Title: ABCA2 – ATP-binding cassette sub-family A member 2 in Homo sapiens

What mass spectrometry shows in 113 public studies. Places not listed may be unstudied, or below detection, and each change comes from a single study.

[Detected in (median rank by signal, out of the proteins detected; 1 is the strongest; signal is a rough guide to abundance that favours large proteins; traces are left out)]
• iPSC-derived retinal pigment epithelium — #580 of 7600 (1 study)
• retinal pigment epithelium — #670 of 7100 (1 study)
• cerebrospinal fluid — #360 of 1000 (8 studies, middle half 220 to 580)
• dentate gyrus — #880 of 4900 (1 study)
• peripheral blood AML blasts — #1200 of 5500 (1 study)
• Mast97 cells — #1700 of 8700 (1 study)
• white matter — #1300 of 4700 (2 studies, 920 to 1600)
• brain — #1400 of 5700 (2 studies, 220 to 2700)
• MAST109 cells — #1900 of 8700 (1 study)
• D283 Med cells — #2100 of 9600 (1 study)
• heart — #1100 of 2000 (1 study)
• prefrontal cortex — #2200 of 8500 (1 study)
• low-density neutrophils — #1400 of 3200 (1 study)
• ARPE-19 cells — #2400 of 8300 (1 study)
• perirhinal cortex — #1900 of 4900 (1 study)
• CA1 region of hippocampus — #2200 of 5300 (1 study)
• 22Rv1 cells — #2300 of 5900 (4 studies, 1000 to 3700)
• peripheral blood leukemia cells — #2300 of 5500 (1 study)
• brainstem — #2000 of 4000 (1 study)
• hippocampus — #2200 of 4700 (2 studies, 1900 to 2500)
• PC-3 cells — #2600 of 6600 (2 studies, 1800 to 3400)
• T47D cells — #2600 of 6200 (2 studies, 2300 to 2900)
• iPSC-derived neural cells — #3200 of 8300 (1 study)
• entorhinal cortex — #2400 of 4800 (1 study)
• iPSC-derived dopaminergic neurons — #3300 of 8800 (1 study)
• valve interstitial cells — #3200 of 7600 (1 study)
• substantia nigra — #2900 of 5000 (2 studies, 2600 to 3300)
• cerebral cortex — #3100 of 5600 (3 studies, 2800 to 3600)
• MIA PaCa-2 cells — #3900 of 8600 (1 study)
• MCF7 cells — #3700 of 7800 (8 studies, middle half 3000 to 4900)
• temporal cortex — #3200 of 5300 (1 study)
• LNCaP cells — #3500 of 6600 (3 studies, 3200 to 6100)
• QBI-293 cells — #3700 of 7000 (1 study)
• OV231 cells — #3700 of 7200 (1 study)
• SUM159PT cells — #3300 of 5600 (1 study)
• Hs 578T cells — #3400 of 5800 (1 study)
• SW1463 cells — #4200 of 8600 (1 study)
• 1321N1 cells — #4700 of 11000 (1 study)
• SK-BR-3 cells — #3400 of 5600 (1 study)
• MDA-MB-231 cells — #3900 of 7000 (3 studies, 3800 to 4800)
• Huh7 cells — #4300 of 8600 (4 studies, 1400 to 7400)
• Merkel cell carcinoma xenograft tumor (Homo sapiens with Mus musculus) — #4900 of 11000 (1 study)
• KBM-7 cells — #4100 of 7500 (1 study)
• cerebral organoids — #4200 of 7800 (1 study)
• astrocytes (Homo sapiens with Severe acute respiratory syndrome coronavirus 2) — #3600 of 5600 (1 study)
• MCF7 and T47D cells — #4300 of 7400 (1 study)
• astrocytes — #3800 of 5600 (1 study)
• BT-20 cells — #4600 of 8100 (1 study)
• OV81.2 cells — #4300 of 7200 (1 study)
• astrocytes (Homo sapiens with Human immunodeficiency virus 1 with Severe acute respiratory syndrome coronavirus 2) — #3800 of 5600 (1 study)
• NB1 cells — #4800 of 8300 (2 studies, 2700 to 6900)
• BT-549 cells — #4400 of 7000 (1 study)
• LNCaP AI cells — #4500 of 6700 (1 study)
• HCT116 cells — #4500 of 6700 (1 study)
• hepatic stellate cells — #4400 of 6400 (1 study)
• JJN-3 cells — #5100 of 8400 (1 study)
• GAMG cells — #4500 of 6600 (1 study)
• K029A cells — #4500 of 6600 (1 study)
• SH-SY5Y cells — #5400 of 8700 (3 studies, 4000 to 5700)
• pancreatic neuroendocrine neoplasm — #4800 of 7000 (1 study)
• HAP1 cells — #5100 of 7800 (2 studies, 4800 to 5500)
• HEK293 Flp-In cells — #5400 of 8400 (1 study)
• medulloblastoma — #5400 of 8200 (1 study)
• medulloblastoma tumor — #5500 of 8300 (1 study)
• lymphoma cell lines — #5800 of 9100 (1 study)
• lung — #5900 of 8800 (1 study)
• NCI-H929 cells — #5900 of 8500 (1 study)
• NCI-H660 cells — #6300 of 9500 (1 study)
• HEK293 cells — #7100 of 11000 (1 study)
• iPSC-derived cardiomyocytes — #7300 of 11000 (1 study)

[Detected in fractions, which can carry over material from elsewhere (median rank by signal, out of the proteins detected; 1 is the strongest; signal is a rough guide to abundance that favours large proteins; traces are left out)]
• retinal pigment epithelium, mitochondria-enriched fraction — #63 of 4100 (1 study)
• brain white matter, myelin — #340 of 4600 (1 study)
• A549 cells, early endosomes (Homo sapiens with Influenza A virus) — #650 of 7400 (1 study)
• angular gyrus, sarkosyl-insoluble fraction — #800 of 7500 (1 study)
• spinal cord, synaptoneurosomes — #900 of 5500 (1 study)
• MCF-12F cells, mitochondria — #560 of 2100 (1 study)
• A549 cells, late endosomes (Homo sapiens with Influenza A virus) — #1200 of 7200 (1 study)
• cerebral cortex, synaptoneurosomes — #1200 of 5400 (1 study)

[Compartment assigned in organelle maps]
• Golgi apparatus, including endosome and lysosome — MCF7 cells, NCI-H322 cells

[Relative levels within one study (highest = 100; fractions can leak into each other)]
• pleura cancer cell lines 100, central nervous system cancer cell lines 47, urinary tract cancer cells 36, prostate cancer cell lines 34, down to bone cancer cell lines 17
• MCF7 cells 100, LCC2 cells 65, SK-BR-3 cells 62, HCC1187 cells 57, down to BT-549 cells 38
• T47D cells 100, MCF7 cells 75, HCC1419 cells 47, BT-20 cells 46, down to SUM149PT cells 32
• SUM185PE cells 100, MDA-MB-453 cells 97, HCC2157 cells 52, HCC1937 cells 49, down to BT-549 cells 32
• Kasumi-10 cells 100, MHH-CALL-2 cells 74, SEM cells 72, MHH-CALL-4 cells 62, down to Jurkat cells 18
• fractions of HEK293T cells: SEC61b-positive ER membrane vesicles 100, microsomes 55, whole 21

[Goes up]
• embryoid bodies differentiated from human H9 embryonic stem cells vs human H9 embryonic stem cells | embryoid body differentiation vs undifferentiated stem cells | 1.4× (n=3)
• NP-40-insoluble fraction of human IMR90 lung fibroblasts | replicative senescent vs proliferative, both ATP-supplemented | 1.5× (n=4)
• induced hepatocytes differentiated from human iPSCs in culture vs human induced pluripotent stem cells | induced hepatocytes vs iPSCs, both control | 2.9× (n=5)
• human iPSC-derived cells carrying doxycycline-inducible NGN2, cultured feeder-free | day 7 of neuronal induction vs undifferentiated iPSCs | quantified only in Day 7 neurons (n=3)
• human iPSC-derived cells carrying doxycycline-inducible NGN2, cultured feeder-free | day 14 of neuronal induction vs undifferentiated iPSCs | quantified only in Day 14 neurons (n=3)
• human jejunal enteroids derived from adult stem cells | apical-out suspension culture vs Matrigel culture, both in differentiation medium for 6 days | 7.1× (n=4)
• human JMSU1 bladder cancer cells | erdafitinib-resistant vs parental | 1.6× (n=3)
• human PaTu-8988T pancreatic cancer cells | 500 nM brequinar (24 h) vs DMSO | 1.5× (n=3)
• human PaTu-8988T pancreatic cancer cells | 5 uM brequinar (24 h) vs DMSO | 1.9× (n=3)
• human ReNcell neural stem cells differentiated into neurons | day 18 vs day 0 of neuronal induction, 2D culture | 1.7× (n=2)
• human SH-SY5Y neuroblastoma cells | differentiation for 10 days vs undifferentiated, wild type | 1.6× (n=3)
• human U251 glioblastoma cells under continuous temozolomide treatment | temozolomide for 6 days vs untreated | 2.1× (n=5)
• human WI-38 fibroblast cells | aging vs control | 1.9×

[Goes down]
• human induced pluripotent stem cells 201B7 vs human dermal fibroblasts HDF1388 in culture | iPSC 201B7 vs parental dermal fibroblasts | quantified only in Fibroblasts (n=3)
• human K029A melanoma cells | chronic BRAF-inhibitor resistant vs parental, both DMSO-treated | 2.9× (n=3)
• human KASUMI-10 acute lymphoblastic leukemia cells | triciribine (24 h) vs DMSO (24 h) | 1.3× (n=4)
• human MCF7 breast cancer cells | long-term estrogen-deprived (LTED) vs parental, both serum-starved and unstimulated | 3.5× (n=3)
• human MCF7 breast cancer cells | long-term estrogen-deprived (LTED) cells in their own estrogen-free medium vs parental cells in normal medium | 1.5× (n=3)
• human MD55A3 melanoma cells | IFNγ (250 U/ml, 48 h) vs untreated | quantified only in Untreated (n=2)
• human induced pluripotent stem cell-derived retinal pigment epithelium monolayers | 12 h after enzymatic dissociation vs undissociated monolayer | 1.7× (n=3)
• human induced pluripotent stem cell-derived retinal pigment epithelium monolayers | 48 h after enzymatic dissociation vs undissociated monolayer | 2.5× (n=3)
• in vitro differentiated human SGBS adipocytes | 10 µM TBBPA vs DMSO (4 days) | 1.6× (n=4)
• in vitro differentiated human SGBS adipocytes | rosiglitazone vs DMSO (8 days) | 1.5× (n=3)
• in vitro differentiated human SGBS adipocytes | 10 µM TBBPA vs DMSO (8 days) | 3.1× (n=4)
• in vitro differentiated human SGBS adipocytes | 10 µM TCBPA vs DMSO (8 days) | 2.1× (n=4)

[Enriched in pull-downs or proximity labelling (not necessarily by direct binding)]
• streptavidin pull-downs of newly synthesized extracellular matrix proteins from human NCI-H358 lung carcinoma cell tumoroids | Ac4GalNAz-labelled pull-down vs vehicle (DMSO) pull-down | 4× (n=4)

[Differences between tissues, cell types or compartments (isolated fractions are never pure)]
• Homo sapiens A549 cells | late vs early endosomes, infected without amphotericin B | 1.9× lower (n=3)
• extracellular vesicles isolated by density gradient from postmortem brain tissue of individuals with Alzheimer's disease | density fraction 4 (endo-lysosomal-enriched EVs) vs fraction 1 (plasma membrane-enriched EVs) | 2.3× higher (n=8)
• human HEK293T cells expressing cleavable epitope-tagged SEC61b | microsomes vs cell lysate | 2.4× higher (n=3)
• human neural stem cells | nucleus vs whole cell input | 1.7× lower (n=4)
• human neural stem cells | nucleus vs cytosol | 1.6× lower (n=4)

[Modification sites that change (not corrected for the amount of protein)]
• S1118 phosphorylation (Q9BZC7): human ML-1 cells | 10% serum (10 min) vs untreated | 18× higher (n=4)
• S1327 phosphorylation (Q9BZC7): human OVCAR5 ovarian cancer cells | cisplatin for 24 h vs untreated, V5-CT45 cells | 2.7× higher (n=4)
• S1327 phosphorylation (Q9BZC7): human RPE-1 retinal pigment epithelial cells | DYRK1A(WT)-SFB overexpression vs parental | 1.3× higher (n=4)
• S1331 phosphorylation (Q9BZC7): human OVCAR5 ovarian cancer cells | cisplatin for 24 h vs untreated, V5-CT45 cells | 2.7× higher (n=4)
• T2412 phosphorylation (Q9BZC7): human NCI-H358 lung cancer cells | MRTX1257 (24 h) vs DMSO | 1.6× higher (n=4)